# yeaO – Uncharacterized protein YeaO, Escherichia coli

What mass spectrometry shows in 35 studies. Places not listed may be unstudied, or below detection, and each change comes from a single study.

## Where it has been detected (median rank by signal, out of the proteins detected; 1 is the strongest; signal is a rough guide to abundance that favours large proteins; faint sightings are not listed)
- cultured cells	rank 1000 of 2100 (28 studies, middle half 820 to 1300)
- cultured cells (Escherichia coli with Eggerthella lenta)	rank 870 of 1300 (1 study)
- biofilm	rank 1100 of 2100 (2 studies, 1100 to 1200)
- cultured cells (Escherichia coli with Escherichia phage hildybeyeler)	rank 1300 of 2400 (1 study)
- cultured cells (Escherichia coli with Escherichia virus T7)	rank 1700 of 2700 (1 study)

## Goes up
- early stationary phase vs exponential phase [Escherichia coli K-12 DH5α cells grown in M9LB medium]: 1.6x (n=3)
- exponential phase vs lag phase [OOPS interphase (protein-RNA adducts) from UV-cross-linked Escherichia coli K-12 DH5α cells grown in M9LB medium]: 1.3x (n=3)
- early stationary phase vs exponential phase [OOPS interphase (protein-RNA adducts) from UV-cross-linked Escherichia coli K-12 DH5α cells grown in M9LB medium]: 1.4x (n=3)
- lon E240K suppressor vs rnpA49 parent, both at 40 C [Escherichia coli K-12 MG1655 cultures]: 1.3x (n=2)

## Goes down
- aerobic vs anaerobic growth, wild type [uropathogenic Escherichia coli CFT073 cells grown in MOPS glucose minimal medium]: 1.6x (n=3)
- aerobic vs anaerobic growth, wild type [Escherichia coli K-12 MG1655 cells grown in MOPS glucose minimal medium]: 1.6x (n=3)
- 90 min outgrowth vs stationary phase (0 min) [Escherichia coli K-12 cells growing in LB]: 2.1x (n=2)
- nitroxoline-resistant mutant M10 vs wild type [Escherichia coli ATCC 25922 grown to early stationary phase in Mueller-Hinton broth]: 1.7x (n=4)
- 5x rnpA49 amplification vs rnpA49 parent, both at 40 C [Escherichia coli K-12 MG1655 cultures]: 1.3x (n=2)
- corramycin (0.125x MIC) vs DMSO [Escherichia coli ATCC 25922 cells grown in LB to early stationary phase]: 2.9x (n=4)
- glucose plus casamino acids vs glucose only, wild type [Escherichia coli BW25113 cells grown in M9 minimal medium]: 1.7x (n=3)
- glucose plus casamino acids vs glucose only, argR deletion [Escherichia coli BW25113 cells grown in M9 minimal medium]: 1.7x (n=3)
- 0.5 mM IPTG vs no IPTG, phaB plasmid [engineered E. coli strain MX203 cultures]: 2.5x (n=3)

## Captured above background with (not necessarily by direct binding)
- DXPS-ABP 1 adduct pull-down vs biotin control [pull-downs from Escherichia coli MG1655 lysate with immobilized DXPS-ABP 1 adducts]: 2.2x (n=3, technical repeats)